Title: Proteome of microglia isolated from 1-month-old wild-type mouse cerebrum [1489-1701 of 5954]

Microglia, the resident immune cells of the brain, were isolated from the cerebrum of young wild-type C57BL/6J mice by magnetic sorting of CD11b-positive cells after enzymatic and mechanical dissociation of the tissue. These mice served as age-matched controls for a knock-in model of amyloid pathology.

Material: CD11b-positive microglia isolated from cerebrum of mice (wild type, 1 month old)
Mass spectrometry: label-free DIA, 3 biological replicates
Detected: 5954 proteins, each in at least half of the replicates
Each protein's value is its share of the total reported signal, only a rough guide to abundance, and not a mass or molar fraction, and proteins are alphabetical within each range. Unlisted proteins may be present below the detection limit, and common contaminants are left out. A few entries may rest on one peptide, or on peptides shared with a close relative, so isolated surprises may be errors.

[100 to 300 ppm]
Aldh16a1; Aprt; Btf3l4; Commd4; Cops2; Crlf3; Dhdh; Eif4g1; Ephx1; Gpd1; Lonp1; Top1; Tsnax; Washc1.

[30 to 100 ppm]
Abhd14b; Abraxas2; Acad9; Acin1; Acox3; Acta2; Actl6a; Actn1; Actr1b; Adgre1; Adprs; Agk; Aifm1; Aldh3b1; Aldh5a1; Alox5; Ap3s1; Apip; Arap1; Arhgap30; Arhgef7; Arl3.
Arl6ip1; Astn2; Atp1b2; Atp5f1e; Bacc1; Bag1; Bckdk; Bclaf1; Bid; Blnk; Brcc3; Btk; Cacybp; Cad; Cars1; Cdv3; Cfl2; Chmp5; Ckap4; Ckm; Clip1; Clptm1.
Cmtm7; Coasy; Commd1; Commd2; Commd7; Cops5; Coq6; Cryzl1; Csnk2a2; Ctbs; Cyb5r1; Dbt; Ddt; Ddx19a; Ddx46; Derl1; Diablo; Dnaja2; Dnajb11; Dnajc8; Drg1; Echdc2.
Edf1; Eea1; Eif1ax; Eif3f; Eif3h; Eif4g2; Eif5b; Emc1; Enah; Eps15; Ergic1; Esyt1; Exoc3; Exoc8; Faf2; Fam98b; Fcgrt; Fcho2; Flnc; Fmnl2; Fnta; Glrx.
Gnai3; Gng12; Gngt2; Grk3; Gstm1; Habp2; Igbp1; Ilf2; Isoc2a; Ist1; Itm2b; Itsn2; Kpna4; Lsm7; Ltc4s; Man2c1; Map2k2; Mars1; Mavs; Mdp1; Metap2; Myh11.
Ncstn; Ndufa7; Ndufs7; Nefl; Nf2; Nfu1; Nit2; Nmi; Nrdc; Nudt14; Nudt5; Nup93; Opa1; Ophn1; P4ha1; Papss1; Pcnp; Pds5b; Pfas; Pgm3; Pla2g4a; Plekhf1.
Plgrkt; Por; Ppa2; Ppm1h; Ppp1r12a; Ppp1r21; Prkaa1; Prkag1; Prpsap1; Ptpn11; Pycr2; Rab1b; Rab35; Rab9b; Rhoc; Rnf213; Rnps1; Rps15; Rras2; Rufy1; Scamp2; Scamp4.
Sccpdh; Sec23a; Sf1; Sf3b5; Slc25a20; Slc29a3; Slc6a11; Snf8; Snrpe; Snx9; Sort1; Sptbn1; Srp9; Srsf5; Ssr3; Stat6; Strap; Stx12; Stxbp3; Suclg1; Sumo1; Syn1.
Tbc1d13; Thop1; Timm50; Tlr9; Tmed2; Tmem30a; Tpr; Trap1; Ttc38; Tuba1c; Txndc12; Ubl3; Ubqln1; Usp24; Usp8; Vps11; Vps18; Vps26c; Vps28; Vps39; Vps4b; Washc4.
Wasl.